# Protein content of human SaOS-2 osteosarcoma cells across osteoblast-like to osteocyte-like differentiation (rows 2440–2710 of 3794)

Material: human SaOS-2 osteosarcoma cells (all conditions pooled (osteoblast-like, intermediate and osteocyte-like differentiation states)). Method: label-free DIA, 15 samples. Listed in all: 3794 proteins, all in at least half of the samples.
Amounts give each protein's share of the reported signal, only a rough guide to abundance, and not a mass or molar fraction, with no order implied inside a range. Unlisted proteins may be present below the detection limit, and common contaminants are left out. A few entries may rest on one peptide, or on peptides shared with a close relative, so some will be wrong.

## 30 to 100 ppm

- AADAT
- ABRAXAS2
- ABT1
- AFAP1
- AHCYL2
- ALKBH4
- ANGPTL2
- ANKZF1
- APPL1
- APPL2
- ARHGAP12
- ARHGAP31
- ARHGAP5
- ARID2
- ARL10
- ARL2BP
- ATP13A1
- ATP7A
- ATRAID
- AURKA
- B4GAT1
- BAK1
- BANP
- BAZ2A
- BCKDHB
- BLOC1S2
- BLOC1S5
- BLOC1S6
- BMP8B/BMP8A
- BMS1
- BOLA1
- C17orf75
- CACUL1
- CBFB
- CC2D1A
- CCDC127
- CCDC3
- CCDC9
- CDC42BPB
- CDC42EP4
- CENPB
- CERCAM
- CFAP20
- CFI
- CHAF1A
- CHDH
- CHMP5
- CLP1
- CMSS1
- CMTM6
- COIL
- COL10A1
- COMMD1
- COPS7A
- CREBBP
- CRISPLD1
- CTTNBP2NL
- CYB5R1
- DAB2
- DDX24
- DHRS11
- DHX29
- DLX6
- DSCC1
- DUSP3
- EEF2K
- EIF3M
- EIF4G3
- EIF6
- EMC7
- EPYC
- FAIM
- FAM3C
- FGFR1
- FHOD1
- FOSL2
- FOXL2
- FRMD6
- GATC
- GGT7
- GHITM
- GINS3
- GOLM1
- GPR107
- GPRIN1
- GTF2H1
- GTF2H4
- HAUS1
- HCCS
- HELZ
- HSPB7
- HSPBP1
- HTATSF1
- IBA57
- INSR
- INTS10
- ISOC2
- ITGA10
- KANK4
- LAMB1
- LEMD3
- LIN54
- LRCH3
- LRRC57
- LRRFIP1
- LSM1
- LTBP1
- MAGEA3/MAGEA12
- MAP1S
- MCAT
- MCM3AP
- MCRIP1
- MED27
- MED4
- METTL2B
- METTL3
- MGAT4B
- MIA3
- MIB1
- MIB2
- MKRN2
- MLLT1
- MORC3
- MRI1
- MRM1
- MRPL32
- NCOA3
- NCOR1
- NDC80
- NEMF
- NFKB2
- NIFK
- NOA1
- NOB1
- NOC4L
- NRBP1
- NRM
- NSD2
- NT5C3A
- NUDCD3
- NUP188
- NVL
- OCLN
- OGA
- OLFML2A
- OTUD4
- OTUD6B
- OXA1L
- OXR1
- PAK4
- PALS1
- PATL1
- PBRM1
- PCBD2
- PDCL3
- PELP1
- PEX6
- PGGT1B
- PGS1
- PHACTR4
- PI4K2A
- PIN4
- PIP4P1
- PIP4P2
- PITPNM1
- PLA2G15
- PLAA
- PMF1
- POLD3
- POLR2I
- PPP4R3A
- PPP6R1
- PRCC
- PRKCI
- PRR11
- PRRC2B
- PTPRA
- PYCR3
- RAB13
- RAB6B
- RABGAP1
- RABGEF1
- RABGGTB
- RBM12B
- RBM19
- RBM6
- REL
- RELL1
- RFX1
- RFXAP
- RIMOC1
- RIN1
- RPAP3
- RRAGC
- RRBP1
- RSBN1
- RSF1
- SASS6
- SCAF1
- SCD
- SDE2
- SENP1
- SERINC1
- SETMAR
- SH3BP4
- SIN3B
- SLC25A22
- SLC44A1
- SMAD1
- SMC1A
- SMC6
- SNRNP27
- SNX15
- SNX8
- SOD3
- SORD
- SPINDOC
- SPRYD7
- SQLE
- SRPK1
- SS18
- ST3GAL1
- SUMO2
- SUZ12
- SYF2
- SYNPO2
- TAF1C
- TAOK1
- TBC1D13
- TBL3
- THAP11
- THY1
- TMED7
- TNFAIP2
- TOR1AIP2
- TOR2A
- TP53I3
- TPD52L1
- TRAPPC5
- TRIM56
- TRMT13
- TRUB1
- TSKU
- TTC4
- TUBGCP3
- TXNDC16
- TXNL4B
- UBE2E1/UBE2E3/UBE2E2
- UBTD1
- ULBP2
- UNK
- URM1
- USP33
- UTP20
- UTP6
- VCPIP1
- VPS16
- VPS26A
- WDR70
- WDR83
- XAB2
- XPNPEP3
- XXYLT1
- YTHDF1
- ZBTB2
- ZCCHC3
- ZHX1
- ZKSCAN1
- ZNF281
- ZNF318
- ZNF593